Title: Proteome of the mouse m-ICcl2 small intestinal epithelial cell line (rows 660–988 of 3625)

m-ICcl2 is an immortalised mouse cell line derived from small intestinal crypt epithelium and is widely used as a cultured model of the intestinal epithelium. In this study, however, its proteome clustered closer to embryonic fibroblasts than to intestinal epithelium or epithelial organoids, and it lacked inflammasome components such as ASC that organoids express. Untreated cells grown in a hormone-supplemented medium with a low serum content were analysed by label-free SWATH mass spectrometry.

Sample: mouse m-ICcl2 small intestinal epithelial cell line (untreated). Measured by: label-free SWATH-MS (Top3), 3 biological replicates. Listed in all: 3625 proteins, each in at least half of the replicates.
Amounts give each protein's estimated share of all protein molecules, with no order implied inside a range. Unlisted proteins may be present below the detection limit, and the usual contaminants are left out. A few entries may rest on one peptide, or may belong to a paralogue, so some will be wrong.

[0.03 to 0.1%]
gene	description
Abce1	ATP-binding cassette sub-family E member 1
Abcf1	ATP-binding cassette sub-family F member 1
Acat2	Acetyl-CoA acetyltransferase, cytosolic
Aco1	Cytoplasmic aconitate hydratase
Acta1	Actin, alpha skeletal muscle
Aifm1	Apoptosis-inducing factor 1, mitochondrial
Akr1b8	Aldose reductase-related protein 2
Anp32b	Acidic leucine-rich nuclear phosphoprotein 32 family member B
Anxa7	Annexin A7
Apex1	DNA repair nuclease/redox regulator APEX1
Arcn1	Coatomer subunit delta
Arpc5	Actin-related protein 2/3 complex subunit 5
Atad1	Outer mitochondrial transmembrane helix translocase
Atox1	Copper transport protein ATOX1
Atp7a	Copper-transporting ATPase 1
Bax	Apoptosis regulator BAX
Bcat1	Branched-chain-amino-acid aminotransferase, cytosolic
Cacybp	Calcyclin-binding protein
Capza1	F-actin-capping protein subunit alpha-1
Cdk1	Cyclin-dependent kinase 1
Chchd2	Coiled-coil-helix-coiled-coil-helix domain-containing protein 2
Chdh	Choline dehydrogenase, mitochondrial
Clu	Clusterin
Copb1	Coatomer subunit beta
Csde1	Cold shock domain-containing protein E1
Ctnna1	Catenin alpha-1
Ddah1	N(G),N(G)-dimethylarginine dimethylaminohydrolase 1
Ddx39b	Spliceosome RNA helicase Ddx39b
Dek	Protein DEK
Eif2s3x	Eukaryotic translation initiation factor 2 subunit 3, X-linked
Eif3h	Eukaryotic translation initiation factor 3 subunit H
Eif3i	Eukaryotic translation initiation factor 3 subunit I
Eif4g2	Eukaryotic translation initiation factor 4 gamma 2
Entpd5	Ectonucleoside triphosphate diphosphohydrolase 5
Farsb	Phenylalanine--tRNA ligase beta subunit
Fxr1	RNA-binding protein FXR1
Gart	Trifunctional purine biosynthetic protein adenosine-3
Gdi1	Rab GDP dissociation inhibitor alpha
Get3	ATPase GET3
Ghitm	Growth hormone-inducible transmembrane protein
Gls	Glutaminase kidney isoform, mitochondrial
Gmps	GMP synthase [glutamine-hydrolyzing]
Gnai2	Guanine nucleotide-binding protein G(i) subunit alpha-2
Gng12	Guanine nucleotide-binding protein G(I)/G(S)/G(O) subunit gamma-12
Gpd1	Glycerol-3-phosphate dehydrogenase [NAD(+)], cytoplasmic
Gpd1l	Glycerol-3-phosphate dehydrogenase 1-like protein
Gstm2	Glutathione S-transferase Mu 2
Hk2	Hexokinase-2
Hmga1	High mobility group protein HMG-I/HMG-Y
Hp1bp3	Heterochromatin protein 1-binding protein 3
Khdrbs1	KH domain-containing, RNA-binding, signal transduction-associated protein 1
Lamp1	Lysosome-associated membrane glycoprotein 1
Lap3	Cytosol aminopeptidase
Lgals2	Galectin-2
Lonp1	Lon protease homolog, mitochondrial
Lpcat3	Lysophospholipid acyltransferase 5
Lsm3	U6 snRNA-associated Sm-like protein LSm3
Lss	Lanosterol synthase
Lypla1	Acyl-protein thioesterase 1
Map4	Microtubule-associated protein 4
Mapre1	Microtubule-associated protein RP/EB family member 1
Mat2a	S-adenosylmethionine synthase isoform type-2
Matr3	Matrin-3
Mtatp8	ATP synthase F(0) complex subunit 8
Mtdh	Protein LYRIC
Myo1c	Unconventional myosin-Ic
Ncln	BOS complex subunit NCLN
Nes	Nestin
Nfu1	NFU1 iron-sulfur cluster scaffold homolog, mitochondrial
Niban2	Protein Niban 2
Nomo1	BOS complex subunit NOMO1
Nucb1	Nucleobindin-1
Nutf2	Nuclear transport factor 2
Ola1	Obg-like ATPase 1
Pdcd6ip	Programmed cell death 6-interacting protein
Pdlim7	PDZ and LIM domain protein 7
Pepd	Xaa-Pro dipeptidase
Plin3	Perilipin-3
Plxnb2	Plexin-B2
Ppa1	Inorganic pyrophosphatase
Ppp1r7	Protein phosphatase 1 regulatory subunit 7
Psmd1	26S proteasome non-ATPase regulatory subunit 1
Psmd11	26S proteasome non-ATPase regulatory subunit 11
Psmd14	26S proteasome non-ATPase regulatory subunit 14
Psmd2	26S proteasome non-ATPase regulatory subunit 2
Psme1	Proteasome activator complex subunit 1
Ptbp3	Polypyrimidine tract-binding protein 3
Puf60	Poly(U)-binding-splicing factor PUF60
Rac1	Ras-related C3 botulinum toxin substrate 1
Rad23b	UV excision repair protein RAD23 homolog B
Rangap1	Ran GTPase-activating protein 1
Rbm14	RNA-binding protein 14
Rbm47	RNA-binding protein 47
Rpl10	Large ribosomal subunit protein uL16
Rrbp1	Ribosome-binding protein 1
Sacm1l	Phosphatidylinositol-3-phosphatase SAC1
Sec22b	Vesicle-trafficking protein SEC22b
Selenbp1	Methanethiol oxidase
Sf3a1	Splicing factor 3A subunit 1
Smu1	WD40 repeat-containing protein SMU1
Snrpg	Small nuclear ribonucleoprotein G
Snx2	Sorting nexin-2
Srm	Spermidine synthase
Srsf6	Serine/arginine-rich splicing factor 6
Ssr4	Translocon-associated protein subunit delta
Strap	Serine-threonine kinase receptor-associated protein
Sub1	Activated RNA polymerase II transcriptional coactivator p15
Sugt1	Protein SGT1 homolog
Tcea1	Transcription elongation factor A protein 1
Tm9sf4	Transmembrane 9 superfamily member 4
Tomm22	Mitochondrial import receptor subunit TOM22 homolog
Tomm40	Mitochondrial import receptor subunit TOM40 homolog
Trap1	Heat shock protein 75 kDa, mitochondrial
Txndc12	Thioredoxin domain-containing protein 12
Uba2	SUMO-activating enzyme subunit 2
Uqcrh	Cytochrome b-c1 complex subunit 6, mitochondrial
Vamp8	Vesicle-associated membrane protein 8
Xpnpep1	Xaa-Pro aminopeptidase 1
Xpo1	Exportin-1
Yars1	Tyrosine--tRNA ligase, cytoplasmic
Ybx1	Y-box-binding protein 1

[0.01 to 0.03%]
symbol	protein
Abcd3	ATP-binding cassette sub-family D member 3
Abcf2	ATP-binding cassette sub-family F member 2
Acot13	Acyl-coenzyme A thioesterase 13
Actl6a	Actin-like protein 6A
Actr1a	Alpha-centractin
Adk	Adenosine kinase
Agrn	Agrin
Aif1l	Allograft inflammatory factor 1-like
Aimp1	Aminoacyl tRNA synthase complex-interacting multifunctional protein 1
Alad	Delta-aminolevulinic acid dehydratase
Aldh9a1	4-trimethylaminobutyraldehyde dehydrogenase
Anp32a	Acidic leucine-rich nuclear phosphoprotein 32 family member A
Anp32e	Acidic leucine-rich nuclear phosphoprotein 32 family member E
Ap2a1	AP-2 complex subunit alpha-1
Ap2s1	AP-2 complex subunit sigma
Arf6	ADP-ribosylation factor 6
Arl8b	ADP-ribosylation factor-like protein 8B
Arpc1b	Actin-related protein 2/3 complex subunit 1B
Atp6v1e1	V-type proton ATPase subunit E 1
Basp1	Brain acid soluble protein 1
Blvra	Biliverdin reductase A
Bpnt1	3'(2'),5'-bisphosphate nucleotidase 1
Bst1	ADP-ribosyl cyclase/cyclic ADP-ribose hydrolase 2
Cad	Multifunctional protein CAD
Cars1	Cysteine--tRNA ligase, cytoplasmic
Cat	Catalase
Cavin2	Caveolae-associated protein 2
Ccar2	Cell cycle and apoptosis regulator protein 2
Cd2ap	CD2-associated protein
Cdc37	Hsp90 co-chaperone Cdc37
Cdipt	CDP-diacylglycerol--inositol 3-phosphatidyltransferase
Celf1	CUGBP Elav-like family member 1
Clca1	Calcium-activated chloride channel regulator 1
Clpp	ATP-dependent Clp protease proteolytic subunit, mitochondrial
Cltb	Clathrin light chain B
Cmpk1	UMP-CMP kinase
Cnbp	CCHC-type zinc finger nucleic acid binding protein
Cotl1	Coactosin-like protein
Cox7a2	Cytochrome c oxidase subunit 7A2, mitochondrial
Cox7c	Cytochrome c oxidase subunit 7C, mitochondrial
Cpne1	Copine-1
Crip2	Cysteine-rich protein 2
Ctnnb1	Catenin beta-1
Ctsa	Lysosomal protective protein
Cxadr	Coxsackievirus and adenovirus receptor homolog
Ddt	D-dopachrome decarboxylase
Ddx39a	ATP-dependent RNA helicase DDX39A
Decr1	2,4-dienoyl-CoA reductase [(3E)-enoyl-CoA-producing], mitochondrial
Dhfr	Dihydrofolate reductase
Dlat	Dihydrolipoyllysine-residue acetyltransferase component of pyruvate dehydrogenase complex, mitochondrial
Dnaja1	DnaJ homolog subfamily A member 1
Dnaja2	DnaJ homolog subfamily A member 2
Dnmt1	DNA (cytosine-5)-methyltransferase 1
Dnpep	Aspartyl aminopeptidase
Dock7	Dedicator of cytokinesis protein 7
Dpm1	Dolichol-phosphate mannosyltransferase subunit 1
Dpp3	Dipeptidyl peptidase 3
Dync1i2	Cytoplasmic dynein 1 intermediate chain 2
Edc4	Enhancer of mRNA-decapping protein 4
Ehd4	EH domain-containing protein 4
Eif2a	Eukaryotic translation initiation factor 2A
Eif2s2	Eukaryotic translation initiation factor 2 subunit 2
Eif3m	Eukaryotic translation initiation factor 3 subunit M
Eif4e	Eukaryotic translation initiation factor 4E
Eif4h	Eukaryotic translation initiation factor 4H
Eif5	Eukaryotic translation initiation factor 5
Eif5b	Eukaryotic translation initiation factor 5B
Eloc	Elongin-C
Eml2	Echinoderm microtubule-associated protein-like 2
Ergic1	Endoplasmic reticulum-Golgi intermediate compartment protein 1
Erp29	Endoplasmic reticulum resident protein 29
Esyt1	Extended synaptotagmin-1
Etf1	Eukaryotic peptide chain release factor subunit 1
Farsa	Phenylalanine--tRNA ligase alpha subunit
Flii	Protein flightless-1 homolog
Gclm	Glutamate--cysteine ligase regulatory subunit
Gdpd1	Lysophospholipase D GDPD1
Gmds	GDP-mannose 4,6 dehydratase
Gnb1	Guanine nucleotide-binding protein G(I)/G(S)/G(T) subunit beta-1
Grhpr	Glyoxylate reductase/hydroxypyruvate reductase
Gsta3	Glutathione S-transferase A3
Gtf2i	General transcription factor II-I
Hars1	Histidine--tRNA ligase, cytoplasmic
Hdhd3	Haloacid dehalogenase-like hydrolase domain-containing protein 3
Hdlbp	Vigilin
Hsd17b12	Very-long-chain 3-oxoacyl-CoA reductase
Iah1	Isoamyl acetate-hydrolyzing esterase 1 homolog
Ilf2	Interleukin enhancer-binding factor 2
Ilf3	Interleukin enhancer-binding factor 3
Impa1	Inositol monophosphatase 1
Ipo4	Importin-4
Itpa	Inosine triphosphate pyrophosphatase
Jpt2	Jupiter microtubule associated homolog 2
Kif5b	Kinesin-1 heavy chain
Kpna2	Importin subunit alpha-1
Lamb2	Laminin subunit beta-2
Lman1	Protein ERGIC-53
Lrpprc	Leucine-rich PPR motif-containing protein, mitochondrial
Lta4h	Leukotriene A-4 hydrolase
Manf	Mesencephalic astrocyte-derived neurotrophic factor
Mapk1	Mitogen-activated protein kinase 1
Me1	NADP-dependent malic enzyme
Metap1	Methionine aminopeptidase 1
Misp	Mitotic interactor and substrate of PLK1
Mme	Neprilysin
Mri1	Methylthioribose-1-phosphate isomerase
Mt2	Metallothionein-2
Mtrex	Exosome RNA helicase MTR4
Mydgf	Myeloid-derived growth factor
Naa15	N-alpha-acetyltransferase 15, NatA auxiliary subunit
Naga	Alpha-N-acetylgalactosaminidase
Napa	Alpha-soluble NSF attachment protein
Ndufb10	NADH dehydrogenase [ubiquinone] 1 beta subcomplex subunit 10
Ndufb4	NADH dehydrogenase [ubiquinone] 1 beta subcomplex subunit 4
Ndufs3	NADH dehydrogenase [ubiquinone] iron-sulfur protein 3, mitochondrial
Ndufv1	NADH dehydrogenase [ubiquinone] flavoprotein 1, mitochondrial
Ndufv2	NADH dehydrogenase [ubiquinone] flavoprotein 2, mitochondrial
Nipsnap1	Protein NipSnap homolog 1
Nmt1	Glycylpeptide N-tetradecanoyltransferase 1
Nnt	NAD(P) transhydrogenase, mitochondrial
Nop2	28S rRNA (cytosine-C(5))-methyltransferase
Npm3	Nucleoplasmin-3
Nsun2	RNA cytosine C(5)-methyltransferase NSUN2
Nudt21	Cleavage and polyadenylation specificity factor subunit 5
Nup93	Nuclear pore complex protein Nup93
P4ha1	Prolyl 4-hydroxylase subunit alpha-1
Pafah1b2	Platelet-activating factor acetylhydrolase IB subunit alpha2
Pdap1	28 kDa heat- and acid-stable phosphoprotein
Pdlim2	PDZ and LIM domain protein 2
Pgrmc1	Membrane-associated progesterone receptor component 1
Picalm	Phosphatidylinositol-binding clathrin assembly protein
Plaa	Phospholipase A-2-activating protein
Plp2	Proteolipid protein 2
Pmpcb	Mitochondrial-processing peptidase subunit beta
Pnn	Pinin
Ppp1ca	Serine/threonine-protein phosphatase PP1-alpha catalytic subunit
Ppp1cb	Serine/threonine-protein phosphatase PP1-beta catalytic subunit
Ppp1r12a	Protein phosphatase 1 regulatory subunit 12A
Prdx4	Peroxiredoxin-4
Prmt5	Protein arginine N-methyltransferase 5
Prpf40a	Pre-mRNA-processing factor 40 homolog A
Prpf6	Pre-mRNA-processing factor 6
Psmc5	26S proteasome regulatory subunit 8
Psmd6	26S proteasome non-ATPase regulatory subunit 6
Psmd7	26S proteasome non-ATPase regulatory subunit 7
Ptpa	Serine/threonine-protein phosphatase 2A activator
Rab10	Ras-related protein Rab-10
Rab14	Ras-related protein Rab-14
Rab18	Ras-related protein Rab-18
Rab21	Ras-related protein Rab-21
Rab5c	Ras-related protein Rab-5C
Rbbp7	Histone-binding protein RBBP7
Rbm25	RNA-binding protein 25
Rcc2	Protein RCC2
Rhoa	Transforming protein RhoA
Rpl22l1	Ribosomal protein eL22-like 1
Rpl38	Large ribosomal subunit protein eL38
Rps15	Small ribosomal subunit protein uS19
Rps27l	Small ribosomal subunit protein eS27-like
Rps29	Small ribosomal subunit protein uS14
Rsl1d1	Ribosomal L1 domain-containing protein 1
RTRAF	RNA transcription, translation and transport factor protein
Sae1	SUMO-activating enzyme subunit 1
Samm50	Sorting and assembly machinery component 50 homolog
Sdhd	Succinate dehydrogenase [ubiquinone] cytochrome b small subunit, mitochondrial
Sec61a1	Protein transport protein Sec61 subunit alpha isoform 1
Septin11	Septin-11
Septin2	Septin-2
Septin7	Septin-7
Sf1	Splicing factor 1
Sgta	Small glutamine-rich tetratricopeptide repeat-containing protein alpha
Snrnp40	U5 small nuclear ribonucleoprotein 40 kDa protein
Snrpa	U1 small nuclear ribonucleoprotein A
Snrpa1	U2 small nuclear ribonucleoprotein A'
Snw1	SNW domain-containing protein 1
Sorbs2	Sorbin and SH3 domain-containing protein 2
Srp68	Signal recognition particle subunit SRP68
Srrm2	Serine/arginine repetitive matrix protein 2
Srrt	Serrate RNA effector molecule homolog
Srsf10	Serine/arginine-rich splicing factor 10
Stx7	Syntaxin-7
Tbca	Tubulin-specific chaperone A
Tbcb	Tubulin-folding cofactor B
Tes	Testin
Timm44	Mitochondrial import inner membrane translocase subunit TIM44
Tm9sf2	Transmembrane 9 superfamily member 2
Tmem43	Transmembrane protein 43
Tmod3	Tropomodulin-3
Tomm34	Mitochondrial import receptor subunit TOM34
Tomm70	Mitochondrial import receptor subunit TOM70
Top2b	DNA topoisomerase 2-beta
Tra2b	Transformer-2 protein homolog beta
Trnt1	CCA tRNA nucleotidyltransferase 1, mitochondrial
Txndc5	Thioredoxin domain-containing protein 5
U2af1	Splicing factor U2AF 35 kDa subunit
Ube2i	SUMO-conjugating enzyme UBC9
Uchl5	Ubiquitin carboxyl-terminal hydrolase isozyme L5
Upf1	Regulator of nonsense transcripts 1
Uqcr10	Cytochrome b-c1 complex subunit 9
Uso1	General vesicular transport factor p115
Usp14	Ubiquitin carboxyl-terminal hydrolase 14
Vbp1	Prefoldin subunit 3
Vps26a	Vacuolar protein sorting-associated protein 26A
Vps29	Vacuolar protein sorting-associated protein 29
Ybx3	Y-box-binding protein 3
Yme1l1	ATP-dependent zinc metalloprotease YME1L1
Znf207	BUB3-interacting and GLEBS motif-containing protein ZNF207
Znrd2	Protein ZNRD2